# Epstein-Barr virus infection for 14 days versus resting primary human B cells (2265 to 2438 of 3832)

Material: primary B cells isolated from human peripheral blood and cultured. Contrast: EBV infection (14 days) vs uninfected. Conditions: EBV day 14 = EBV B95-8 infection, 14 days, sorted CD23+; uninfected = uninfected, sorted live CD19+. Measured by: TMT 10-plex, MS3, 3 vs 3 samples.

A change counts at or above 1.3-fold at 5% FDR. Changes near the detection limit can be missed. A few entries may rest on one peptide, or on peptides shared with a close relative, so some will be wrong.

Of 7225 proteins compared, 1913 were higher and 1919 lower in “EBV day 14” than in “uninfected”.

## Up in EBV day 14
* NTMT1 N-terminal Xaa-Pro-Lys N-methyltransferase 1; 1.8-fold
* CAD Multifunctional protein CAD; 1.8-fold
* RFWD3 E3 ubiquitin-protein ligase RFWD3; 1.8-fold
* PMPCB Mitochondrial-processing peptidase subunit beta; 1.8-fold
* SHMT1 Serine hydroxymethyltransferase, cytosolic; 1.8-fold
* ALDOA Fructose-bisphosphate aldolase A; 1.8-fold
* CHMP5 Charged multivesicular body protein 5; 1.8-fold
* JPT2 Jupiter microtubule associated homolog 2; 1.8-fold
* MRPS6 Small ribosomal subunit protein bS6m; 1.8-fold
* MVD Diphosphomevalonate decarboxylase; 1.8-fold
* ATP13A1 Endoplasmic reticulum transmembrane helix translocase; 1.8-fold
* MALT1 Mucosa-associated lymphoid tissue lymphoma translocation protein 1; 1.8-fold
* FAIM Fas apoptotic inhibitory molecule 1; 1.8-fold
* PPP1R13L RelA-associated inhibitor; 1.8-fold
* PTTG1IP Pituitary tumor-transforming gene 1 protein-interacting protein; 1.8-fold
* MRPS14 Small ribosomal subunit protein uS14m; 1.8-fold
* SLIRP SRA stem-loop-interacting RNA-binding protein, mitochondrial; 1.8-fold
* RANBP1 Ran-specific GTPase-activating protein; 1.8-fold
* EPSTI1 Epithelial-stromal interaction protein 1; 1.8-fold
* TCF25 Ribosome quality control complex subunit TCF25; 1.8-fold
* TTC39C Tetratricopeptide repeat protein 39C; 1.8-fold
* ROMO1 Reactive oxygen species modulator 1; 1.8-fold
* MVP Major vault protein; 1.8-fold
* RFC4 Replication factor C subunit 4; 1.8-fold
* DDX19A ATP-dependent RNA helicase DDX19A; 1.8-fold
* IPO5 Importin-5; 1.8-fold
* DTYMK Thymidylate kinase; 1.8-fold
* ASCC1 Activating signal cointegrator 1 complex subunit 1; 1.8-fold
* ARFIP2 Arfaptin-2; 1.8-fold
* PSMD6 26S proteasome non-ATPase regulatory subunit 6; 1.8-fold
* ABCC4 ATP-binding cassette sub-family C member 4; 1.8-fold
* PHLDB3 Pleckstrin homology-like domain family B member 3; 1.8-fold
* C18orf32 UPF0729 protein C18orf32; 1.8-fold
* PHPT1 14 kDa phosphohistidine phosphatase; 1.8-fold
* MRPS5 Small ribosomal subunit protein uS5m; 1.8-fold
* POP1 Ribonucleases P/MRP protein subunit POP1; 1.8-fold
* YBEY Endoribonuclease YbeY; 1.8-fold
* GOLT1B Vesicle transport protein GOT1B; 1.8-fold
* LDLRAP1 Low density lipoprotein receptor adapter protein 1; 1.8-fold
* DDB2 DNA damage-binding protein 2; 1.8-fold
* SSR2 Translocon-associated protein subunit beta; 1.8-fold
* REXO4 RNA exonuclease 4; 1.8-fold
* OTUD6B Deubiquitinase OTUD6B; 1.8-fold
* YME1L1 ATP-dependent zinc metalloprotease YME1L1; 1.8-fold
* DMWD Dystrophia myotonica WD repeat-containing protein; 1.8-fold
* DNAAF2 Protein kintoun; 1.8-fold
* MLKL Mixed lineage kinase domain-like protein; 1.8-fold
* ABITRAM Protein Abitram; 1.8-fold
* AIMP1 Aminoacyl tRNA synthase complex-interacting multifunctional protein 1; 1.8-fold
* IPO9 Importin-9; 1.8-fold
* HBS1L HBS1-like protein; 1.8-fold
* HSPD1 60 kDa heat shock protein, mitochondrial; 1.8-fold
* RPS27A Ubiquitin-ribosomal protein eS31 fusion protein; 1.8-fold
* ARMCX3 Armadillo repeat-containing X-linked protein 3; 1.8-fold
* IFT74 Intraflagellar transport protein 74 homolog; 1.8-fold
* GIGYF2 GRB10-interacting GYF protein 2; 1.8-fold
* USP13 Ubiquitin carboxyl-terminal hydrolase 13; 1.8-fold
* DHX33 ATP-dependent RNA helicase DHX33; 1.8-fold
* SAP30 Histone deacetylase complex subunit SAP30; 1.8-fold
* SLC7A6 Y+L amino acid transporter 2; 1.8-fold
* AP1S1 AP-1 complex subunit sigma-1A; 1.8-fold
* DAP3 Small ribosomal subunit protein mS29; 1.8-fold
* SAR1B Small COPII coat GTPase SAR1B; 1.8-fold
* LGALS9 Galectin-9; 1.8-fold
* TRAF4 TNF receptor-associated factor 4; 1.8-fold
* ACAT2 Acetyl-CoA acetyltransferase, cytosolic; 1.8-fold
* METTL15 12S rRNA N(4)-cytidine methyltransferase METTL15; 1.7-fold
* CLEC2D C-type lectin domain family 2 member D; 1.7-fold
* TLR10 Toll-like receptor 10; 1.7-fold
* ACAD10 Acyl-CoA dehydrogenase family member 10; 1.7-fold
* TUBA1B Tubulin alpha-1B chain; 1.7-fold
* EEF2K Eukaryotic elongation factor 2 kinase; 1.7-fold
* GEMIN2 Gem-associated protein 2; 1.7-fold
* RILPL2 RILP-like protein 2; 1.7-fold
* DNAJB11 DnaJ homolog subfamily B member 11; 1.7-fold
* KTI12 Protein KTI12 homolog; 1.7-fold
* CHP1 Calcineurin B homologous protein 1; 1.7-fold
* MTDH Protein LYRIC; 1.7-fold
* LRPAP1 Alpha-2-macroglobulin receptor-associated protein; 1.7-fold
* MRPS31 Small ribosomal subunit protein mS31; 1.7-fold
* CEP152 Centrosomal protein of 152 kDa; 1.7-fold
* DGKZ Diacylglycerol kinase zeta; 1.7-fold
* SH3BP5L SH3 domain-binding protein 5-like; 1.7-fold
* ERLIN2 Erlin-2; 1.7-fold
* NIP7 60S ribosome subunit biogenesis protein NIP7 homolog; 1.7-fold
* NT5DC1 5'-nucleotidase domain-containing protein 1; 1.7-fold
* KATNB1 Katanin p80 WD40 repeat-containing subunit B1; 1.7-fold

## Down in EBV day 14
* SERPINB9 Serpin B9; 1.7-fold
* GNA12 Guanine nucleotide-binding protein subunit alpha-12; 1.7-fold
* GMFG Glia maturation factor gamma; 1.7-fold
* VPS11 Vacuolar protein sorting-associated protein 11 homolog; 1.7-fold
* CXXC1 CXXC-type zinc finger protein 1; 1.7-fold
* POLG2 DNA polymerase subunit gamma-2; 1.7-fold
* CROCC Rootletin; 1.7-fold
* RRAS2 Ras-related protein R-Ras2; 1.7-fold
* WAS Actin nucleation-promoting factor WAS; 1.7-fold
* CHTOP Chromatin target of PRMT1 protein; 1.7-fold
* UQCRH Cytochrome b-c1 complex subunit 6, mitochondrial; 1.7-fold
* UMAD1 UBAP1-MVB12-associated (UMA)-domain containing protein 1; 1.7-fold
* LAMP2 Lysosome-associated membrane glycoprotein 2; 1.7-fold
* SAV1 Protein salvador homolog 1; 1.7-fold
* VTI1B Vesicle transport through interaction with t-SNAREs homolog 1B; 1.7-fold
* DAXX Death domain-associated protein 6; 1.7-fold
* FAM76A Protein FAM76A; 1.7-fold
* HERC4 Probable E3 ubiquitin-protein ligase HERC4; 1.7-fold
* AIM2 Interferon-inducible protein AIM2; 1.7-fold
* SIPA1L1 Signal-induced proliferation-associated 1-like protein 1; 1.7-fold
* SQOR Sulfide:quinone oxidoreductase, mitochondrial; 1.7-fold
* SH3GLB2 Endophilin-B2; 1.7-fold
* CCDC12 Coiled-coil domain-containing protein 12; 1.7-fold
* PCMT1 Protein-L-isoaspartate(D-aspartate) O-methyltransferase; 1.7-fold
* BRD1 Bromodomain-containing protein 1; 1.7-fold
* PTK2 Focal adhesion kinase 1; 1.7-fold
* ARHGEF6 Rho guanine nucleotide exchange factor 6; 1.7-fold
* DNAJB1 DnaJ homolog subfamily B member 1; 1.7-fold
* C2CD5 C2 domain-containing protein 5; 1.7-fold
* ADD3 Gamma-adducin; 1.7-fold
* ARK2N Protein ARK2N; 1.7-fold
* VPS35L VPS35 endosomal protein-sorting factor-like; 1.7-fold
* TOM1 Target of Myb1 membrane trafficking protein; 1.7-fold
* SMCHD1 Structural maintenance of chromosomes flexible hinge domain-containing protein 1; 1.7-fold
* CTBP2 C-terminal-binding protein 2; 1.7-fold
* MMAA Methylmalonic aciduria type A protein, mitochondrial; 1.7-fold
* CHMP2B Charged multivesicular body protein 2b; 1.7-fold
* FLNA Filamin-A; 1.7-fold
* FOXJ2 Forkhead box protein J2; 1.7-fold
* COQ9 Ubiquinone biosynthesis protein COQ9, mitochondrial; 1.7-fold
* RPS6KA4 Ribosomal protein S6 kinase alpha-4; 1.7-fold
* PRKACA cAMP-dependent protein kinase catalytic subunit alpha; 1.7-fold
* ARAP1 Arf-GAP with Rho-GAP domain, ANK repeat and PH domain-containing protein 1; 1.7-fold
* SOS1 Son of sevenless homolog 1; 1.7-fold
* ATG4C Cysteine protease ATG4C; 1.7-fold
* UQCRC1 Cytochrome b-c1 complex subunit 1, mitochondrial; 1.7-fold
* HEATR5B HEAT repeat-containing protein 5B; 1.7-fold
* ARIH1 E3 ubiquitin-protein ligase ARIH1; 1.7-fold
* RIN3 Ras and Rab interactor 3; 1.7-fold
* NSMAF Protein FAN; 1.7-fold
* DNAJC10 DnaJ homolog subfamily C member 10; 1.7-fold
* RELA Transcription factor p65; 1.7-fold
* PYGB Glycogen phosphorylase, brain form; 1.7-fold
* NFKBIB NF-kappa-B inhibitor beta; 1.7-fold
* CARD11 Caspase recruitment domain-containing protein 11; 1.7-fold
* VARS1 Valine--tRNA ligase; 1.7-fold
* ARGLU1 Arginine and glutamate-rich protein 1; 1.7-fold
* ZNF639 Zinc finger protein 639; 1.7-fold
* MTHFR Methylenetetrahydrofolate reductase (NADPH); 1.7-fold
* PDHA1 Pyruvate dehydrogenase E1 component subunit alpha, somatic form, mitochondrial; 1.7-fold
* G6PD Glucose-6-phosphate 1-dehydrogenase; 1.7-fold
* DBR1 Lariat debranching enzyme; 1.7-fold
* ACTR3 Actin-related protein 3; 1.7-fold
* SH3GLB1 Endophilin-B1; 1.7-fold
* DRAP1 Dr1-associated corepressor; 1.7-fold
* GPBP1 Vasculin; 1.7-fold
* PEA15 Astrocytic phosphoprotein PEA-15; 1.7-fold
* CAPZA2 F-actin-capping protein subunit alpha-2; 1.7-fold
* EXOC8 Exocyst complex component 8; 1.7-fold
* HK1 Hexokinase-1; 1.7-fold
* CETN2 Centrin-2; 1.7-fold
* UQCRB Cytochrome b-c1 complex subunit 7; 1.7-fold
* IDH3G Isocitrate dehydrogenase [NAD] subunit gamma, mitochondrial; 1.7-fold
* PTPA Serine/threonine-protein phosphatase 2A activator; 1.7-fold
* UBA2 SUMO-activating enzyme subunit 2; 1.7-fold
* HTATSF1 17S U2 SnRNP complex component HTATSF1; 1.7-fold
* PIK3CD Phosphatidylinositol 4,5-bisphosphate 3-kinase catalytic subunit delta isoform; 1.7-fold
* ZNF845 Zinc finger protein 845; 1.7-fold
* GPATCH11 G patch domain-containing protein 11; 1.7-fold
* GIGYF1 GRB10-interacting GYF protein 1; 1.7-fold
* USF2 Upstream stimulatory factor 2; 1.7-fold
* IAH1 Isoamyl acetate-hydrolyzing esterase 1 homolog; 1.7-fold
* MARK2 Serine/threonine-protein kinase MARK2; 1.7-fold
* RFXAP Regulatory factor X-associated protein; 1.7-fold
* ABHD6 Monoacylglycerol lipase ABHD6; 1.7-fold
* FLNC Filamin-C; 1.7-fold
* FAM98B Protein FAM98B; 1.7-fold